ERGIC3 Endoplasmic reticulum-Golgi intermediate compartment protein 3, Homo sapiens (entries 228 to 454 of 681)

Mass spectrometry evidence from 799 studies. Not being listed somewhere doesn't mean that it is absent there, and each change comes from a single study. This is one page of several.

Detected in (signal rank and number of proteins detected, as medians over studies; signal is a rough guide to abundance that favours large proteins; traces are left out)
• intestinal organoid monolayers (Homo sapiens with microbial community)	no. 2600 of 6300 (1 study)
• NUGC-4 cells	no. 1600 of 2300 (1 study)
• retinal pigment epithelium	no. 2800 of 7100 (1 study)
• THP-1 macrophages (Homo sapiens with Vaccinia virus)	no. 2800 of 7200 (1 study)
• cardiac endothelial cells	no. 3000 of 8400 (1 study)
• Kasumi-1 cells	no. 2400 of 5200 (2 studies, 2100 to 2700)
• hESC-derived organoids	no. 2800 of 7200 (1 study)
• MV4-11 cells	no. 2600 of 6300 (6 studies, 1400 to 3000)
• pancreatic islets	no. 2500 of 5800 (2 studies, 1700 to 3300)
• Purkinje cells	no. 1900 of 3400 (1 study)
• liver	no. 2400 of 5300 (9 studies, middle half 2300 to 3800)
• T2 cells	no. 2300 of 4700 (1 study)
• frontal cortex	no. 2100 of 4100 (1 study)
• NT2-D1 cells	no. 2300 of 4800 (1 study)
• pelvis bone marrow	no. 2500 of 5500 (1 study)
• iPSC-derived neural cells	no. 3100 of 8300 (1 study)
• OCI-AML2 cells	no. 2400 of 5200 (2 studies, 1900 to 3000)
• cortical organoids	no. 2500 of 5500 (2 studies, 2000 to 3000)
• cholangiocytes	no. 2900 of 7500 (1 study)
• BT40 cells	no. 2300 of 4600 (1 study)
• LM3 cells	no. 2500 of 5300 (1 study)
• A-498 cells	no. 2900 of 7400 (1 study)
• Huh7 cells	no. 2900 of 7400 (9 studies, middle half 1900 to 3100)
• MOLM-13 cells	no. 3000 of 7600 (2 studies, 2700 to 3300)
• HK-2 cells (Homo sapiens with Severe acute respiratory syndrome coronavirus 2)	no. 2300 of 4300 (1 study)
• interventricular septum	no. 2500 of 5400 (1 study)
• HepG2 cells	no. 2700 of 6400 (18 studies, middle half 2300 to 3200)
• HFFF-TERT fibroblasts (Homo sapiens with Human betaherpesvirus 5)	no. 2900 of 7000 (2 studies, 2800 to 2900)
• ovarian tumor	no. 2900 of 7300 (3 studies, 2500 to 3300)
• NB1 cells	no. 3100 of 8300 (2 studies, 2900 to 3400)
• HMC3 cells	no. 3100 of 8100 (2 studies, 980 to 5200)
• A375 cells	no. 2700 of 6100 (11 studies, middle half 2300 to 3500)
• liver endothelial cells	no. 3200 of 8400 (1 study)
• stratum corneum	no. 2100 of 3500 (1 study)
• mesenchymal stem cells	no. 2500 of 5100 (4 studies, 1600 to 4300)
• lung tumor	no. 2800 of 6600 (3 studies, 2400 to 3000)
• liver metastasis	no. 2900 of 7000 (1 study)
• MEL202 R625G-DEG cells	no. 3100 of 7900 (1 study)
• SK-N-SH cells (Homo sapiens with Severe acute respiratory syndrome coronavirus 2)	no. 2400 of 4600 (1 study)
• keratinocytes	no. 2300 of 4200 (3 studies, 1600 to 2900)
• T-REx-293 cells	no. 3300 of 8900 (1 study)
• CHME3 cells	no. 2200 of 3800 (1 study)
• vertebra bone marrow	no. 2600 of 5400 (1 study)
• temporal artery	no. 2300 of 4200 (1 study)
• tumor	no. 2800 of 6200 (1 study)
• Jurkat cells	no. 3100 of 7500 (9 studies, middle half 2900 to 3700)
• tumor pericytes	no. 2700 of 5600 (1 study)
• giant cell tumor of bone cells	no. 3000 of 7000 (1 study)
• HFFF2 cells (Homo sapiens with Human betaherpesvirus 5)	no. 3000 of 6800 (1 study)
• OPM-2 cells	no. 3200 of 8100 (1 study)
• LN-229 cells	no. 1900 of 2900 (1 study)
• skin fibroblasts	no. 2400 of 4500 (5 studies, 2000 to 5000)
• 22Rv1 cells	no. 2600 of 5200 (7 studies, 780 to 3500)
• THP-1 cells (Homo sapiens with Mycobacterium marinum)	no. 2000 of 3100 (1 study)
• OE33 cells	no. 2700 of 5500 (1 study)
• ML-2 cells	no. 2700 of 5800 (1 study)
• pancreatic cancer cell lines	no. 2100 of 3500 (1 study)
• GAMG cells	no. 3000 of 7000 (2 studies, 2100 to 3900)
• iPSC-derived astrocytes (Homo sapiens with JC polyomavirus)	no. 3100 of 7600 (1 study)
• U1 cells (Homo sapiens with Human immunodeficiency virus 1)	no. 2900 of 6400 (1 study)
• hepatocyte spheroids	no. 2100 of 3400 (2 studies, 2000 to 2200)
• lung endothelial cells	no. 3300 of 8500 (1 study)
• MDA-MB-231 cells	no. 2600 of 5100 (21 studies, middle half 2100 to 3000)
• nasal epithelium ALI culture (Homo sapiens with Severe acute respiratory syndrome coronavirus 2)	no. 2400 of 4300 (1 study)
• melanoma	no. 3100 of 7300 (3 studies, 3100 to 3400)
• glioma stem cells	no. 3100 of 7000 (3 studies, 2400 to 4900)
• HUVEC	no. 2900 of 6500 (5 studies, 2200 to 3600)
• MCF7 and T47D cells	no. 3100 of 7400 (1 study)
• BeWo b30 cells	no. 2300 of 4000 (1 study)
• DU145 cells	no. 2900 of 6200 (2 studies, 2000 to 3800)
• aortic endothelial cells	no. 2900 of 6100 (2 studies, 2200 to 3500)
• skin	no. 2500 of 4700 (4 studies, 2100 to 3000)
• LP-1 cells	no. 3300 of 8100 (1 study)
• SW1990 cells	no. 3100 of 7000 (1 study)
• HPNE cells	no. 2600 of 4900 (1 study)
• NCI-H1975 cells	no. 2700 of 5500 (2 studies, 2100 to 3300)
• SUM159PT cells	no. 2700 of 5600 (4 studies, 2200 to 3300)
• A549 cells (Homo sapiens with Severe acute respiratory syndrome coronavirus 2)	no. 2700 of 5500 (2 studies, 2200 to 3300)
• MCF10A cells	no. 3000 of 6800 (6 studies, 870 to 4300)
• T-ALL cells	no. 3200 of 7500 (1 study)
• SK-MEL-147 cells	no. 3300 of 8000 (1 study)
• LNCaP cells	no. 2900 of 6100 (6 studies, 1400 to 4200)
• HCT-15 cells	no. 2800 of 5900 (2 studies, 2100 to 3600)
• SK-MEL-2 cells	no. 3000 of 6600 (1 study)
• GSC456 glioblastoma stem cells	no. 3100 of 7000 (1 study)
• 2102Ep cells	no. 2100 of 3200 (1 study)
• embryoid bodies	no. 3200 of 7200 (1 study)
• SNU-387 cells	no. 3000 of 6300 (2 studies)
• transplanted colon organoids	no. 3100 of 6700 (1 study)
• SiHa cells (Homo sapiens with Human papillomavirus type 16)	no. 2300 of 3900 (1 study)
• HEK293 Flp-In cells	no. 3400 of 8400 (1 study)
• A2780 cells	no. 3200 of 7300 (3 studies, 3100 to 4300)
• DLD-1 cells	no. 3300 of 7800 (4 studies, 2600 to 4300)
• SIG-M5 cells	no. 2900 of 5800 (1 study)
• acute myeloid leukemia cells	no. 2500 of 4300 (1 study)
• MIA PaCa-2 cells	no. 2900 of 6100 (8 studies, middle half 2600 to 3300)
• myoblasts (Homo sapiens with Zika virus)	no. 2200 of 3300 (1 study)
• iPSC-derived endothelial cells	no. 3100 of 6700 (1 study)
• JSQ-3 cells	no. 2100 of 3300 (1 study)
• iPSC-derived myoblasts	no. 2900 of 5700 (1 study)
• adipose-derived stem cells	no. 2100 of 3100 (1 study)
• KBM-7 cells	no. 3300 of 7500 (1 study)
• neurons	no. 2900 of 5800 (1 study)
• Huh1 cells	no. 2900 of 5900 (2 studies, 2600 to 3200)
• kidney endothelial cells	no. 3500 of 8500 (1 study)
• AsPC-1 cells	no. 3100 of 6700 (1 study)
• double-positive cells	no. 2900 of 5800 (1 study)
• A549 cells (Homo sapiens with Human adenovirus C serotype 5)	no. 2800 of 5600 (1 study)
• pancreatic duct-like organoids	no. 2700 of 5200 (2 studies, 2200 to 3200)
• iPSC-derived cardiac cells	no. 3200 of 6800 (1 study)
• low-grade serous ovarian carcinoma cell lines	no. 2800 of 5500 (1 study)
• olfactory mucosa	no. 2200 of 3300 (1 study)
• HEL92.1.7 cells	no. 2900 of 5800 (1 study)
• PNT1A cells	no. 2800 of 5300 (1 study)
• LS180 cells	no. 4000 of 11000 (1 study)
• iPSC-derived dopaminergic neurons	no. 3600 of 8800 (1 study)
• iPSC-derived midbrain dopaminergic neurons	no. 3200 of 6800 (2 studies, 2400 to 3900)
• BJ-5ta cells	no. 3100 of 6400 (1 study)
• HSC-6 cells	no. 2200 of 3200 (1 study)
• lentoid bodies	no. 3600 of 8700 (1 study)
• nasal epithelium ALI culture	no. 2500 of 4300 (1 study)
• gingival fibroblasts (Homo sapiens with Human alphaherpesvirus 1)	no. 2800 of 5200 (1 study)
• brain endothelial cells	no. 3600 of 8500 (1 study)
• Mono-Mac-6 cells	no. 3000 of 6000 (1 study)
• CD4+CCR6+ T cells	no. 2700 of 5000 (1 study)
• HEK293T cells	no. 3100 of 6300 (23 studies, middle half 2500 to 3500)
• HCT116 cells	no. 3100 of 6300 (21 studies, middle half 2500 to 3300)
• skeletal muscle myotubes	no. 2300 of 3600 (1 study)
• MM6 cells	no. 3000 of 5900 (1 study)
• stem cell-derived islets	no. 2700 of 4700 (1 study)
• SCC61 cells	no. 2300 of 3300 (1 study)
• myotubes	no. 2700 of 4800 (1 study)
• NCI-H292 cells	no. 3000 of 6000 (1 study)
• Panc 10.05 cells	no. 2900 of 5500 (1 study)
• colon	no. 2600 of 4400 (3 studies, 1500 to 2900)
• pancreas	no. 3100 of 6200 (3 studies, 1900 to 4200)
• dermal microvascular endothelial cells	no. 3200 of 6700 (2 studies, 2400 to 4000)
• OV81.2 cells	no. 3300 of 7200 (1 study)
• cultured adipocytes	no. 3100 of 6000 (1 study)
• Caki-2 cells	no. 2300 of 3300 (1 study)
• 1321N1 cells	no. 4100 of 11000 (1 study)
• 1BR3-hTERT cells	no. 3400 of 7400 (1 study)
• colorectal cancer organoids	no. 3200 of 6200 (1 study)
• U937 cells	no. 3000 of 5800 (5 studies, 1200 to 3300)
• LPS141 cells	no. 3300 of 6600 (1 study)
• embryonic stem cells	no. 3600 of 8100 (4 studies, 2800 to 4000)
• differentiated neural progenitor cells	no. 3100 of 5900 (1 study)
• CD4+ T cells	no. 3500 of 7700 (2 studies, 3400 to 3700)
• coronary artery endothelial cells	no. 2800 of 4800 (1 study)
• diffuse intrinsic pontine glioma cells	no. 2500 of 3800 (1 study)
• LS174T cells	no. 3100 of 6000 (1 study)
• esophagus	no. 3100 of 5800 (3 studies, 900 to 3300)
• BT-474 cells	no. 3500 of 7700 (2 studies, 3500 to 3600)
• SK-BR-3 cells	no. 3000 of 5700 (2 studies)
• primary hepatocytes	no. 3000 of 5400 (2 studies, 2700 to 3200)
• ES-2 cells	no. 2800 of 4800 (1 study)
• pancreatic tumor	no. 3700 of 8200 (2 studies, 3200 to 4100)
• EOL-1 cells	no. 3100 of 5900 (1 study)
• rectal cancer	no. 2600 of 4000 (1 study)
• leukemic stem/progenitor cells	no. 3600 of 7800 (1 study)
• right atrial appendage	no. 2600 of 3900 (1 study)
• occipital artery	no. 2700 of 4200 (1 study)
• Panc-1 cells	no. 3300 of 6600 (5 studies, 2000 to 4600)
• colon goblet cells	no. 3400 of 6800 (1 study)
• kidney	no. 3000 of 5400 (2 studies, 2500 to 3600)
• A549-ACE2 cells (Homo sapiens with Severe acute respiratory syndrome coronavirus 2)	no. 3100 of 5700 (3 studies, 2400 to 3200)
• COR-L24 cells	no. 3800 of 8500 (1 study)
• OCI-AML3 cells	no. 3200 of 6000 (1 study)
• SKM-1 cells	no. 3200 of 6000 (1 study)
• colon organoids	no. 3600 of 7500 (1 study)
• A549-ACE2 cells	no. 3100 of 5700 (3 studies, 2200 to 3100)
• right atrium	no. 3000 of 5200 (2 studies, 2700 to 3300)
• IMR-90 cells	no. 3600 of 7500 (1 study)
• LNCaP AI cells	no. 3400 of 6700 (1 study)
• IGROV1 cells	no. 3000 of 5200 (1 study)
• monocyte-derived macrophages	no. 3200 of 5800 (5 studies, 1700 to 3400)
• ovarian clear cell carcinoma cells	no. 3300 of 6100 (1 study)
• QBI-293 cells	no. 3500 of 7000 (1 study)
• SW1463 cells	no. 3900 of 8600 (1 study)
• ME-1 cells	no. 3200 of 5800 (1 study)
• iPSC-derived neurons	no. 3500 of 6900 (5 studies, 2900 to 5300)
• coronary artery smooth muscle cells	no. 2600 of 3800 (1 study)
• blood neutrophils	no. 2600 of 3900 (2 studies, 1800 to 3500)
• KURAMOCHI cells	no. 3000 of 5100 (1 study)
• HCCLM3 cells	no. 3200 of 5800 (1 study)
• MDA-MB-468 cells	no. 3400 of 6700 (3 studies, 3200 to 3900)
• SH-SY5Y cells	no. 3900 of 8400 (9 studies, middle half 3000 to 4100)
• trophectoderm-like cells	no. 3900 of 8600 (1 study)
• K562 cells	no. 3500 of 7000 (11 studies, middle half 2300 to 4000)
• KGN cells	no. 2900 of 4600 (2 studies, 2500 to 3200)
• cancer cell lines	no. 3500 of 6900 (2 studies, 3400 to 3700)
• PSN1 cells	no. 4000 of 8900 (1 study)
• MUTZ-3 cells	no. 2800 of 4200 (1 study)
• NCI-H2030 cells	no. 3200 of 5600 (2 studies)
• neuroblastoma cells	no. 2600 of 3800 (1 study)
• urinary bladder	no. 2900 of 4600 (1 study)
• HPAC cells	no. 3400 of 6100 (1 study)
• patient-derived tumoroids	no. 3500 of 6600 (1 study)
• peripheral blood leukemia cells	no. 3300 of 5600 (3 studies, 3100 to 3400)
• TEX cells	no. 3600 of 6800 (1 study)
• peripheral blood mononuclear cells	no. 3300 of 5900 (3 studies, 3200 to 4100)
• colon mucosa	no. 2900 of 4600 (2 studies, 2800 to 3100)
• cancer-associated fibroblasts	no. 3600 of 6700 (2 studies, 3100 to 4100)
• hTERT RPE-1 cells	no. 3700 of 7100 (3 studies, 1100 to 5100)
• breast tumor	no. 3000 of 4600 (3 studies, 1900 to 3700)
• OCI-AML5 cells	no. 3400 of 5900 (1 study)
• H460 cells	no. 3600 of 6500 (1 study)
• left atrium	no. 3200 of 5300 (1 study)
• prefrontal cortex	no. 4100 of 8500 (1 study)
• MDA-MB-415 cells	no. 2800 of 4000 (1 study)
• A549 cells (Homo sapiens with Influenza B virus)	no. 3200 of 5300 (1 study)
• white matter	no. 3700 of 6900 (1 study)
• NALM-6 cells	no. 4100 of 8100 (1 study)
• left ventricle	no. 3500 of 6100 (2 studies, 3500 to 3600)
• peripheral blood AML blasts	no. 3400 of 5500 (1 study)
• endothelial colony forming cells	no. 4100 of 8300 (1 study)
• RS4;11 cells	no. 3500 of 5800 (1 study)
• adrenal gland	no. 3800 of 6900 (2 studies, 3400 to 4200)
• Ewing sarcoma xenograft tumors (Homo sapiens with Mus musculus)	no. 3400 of 5600 (1 study)
• MDA-MB-231-LM2 cells	no. 3400 of 5600 (1 study)
• OVSAHO cells	no. 3200 of 5000 (1 study)
• mobilized peripheral blood CD34+ cells	no. 4200 of 8300 (1 study)
• jejunal enterocytes	no. 3600 of 6200 (1 study)
• breast	no. 3700 of 6600 (2 studies, 3000 to 4400)
• induced pluripotent stem cells	no. 4100 of 7800 (10 studies, middle half 3200 to 4900)
• myocardium	no. 3600 of 6000 (1 study)
• iPSC-derived cortical neurons	no. 3400 of 5500 (2 studies, 3100 to 3700)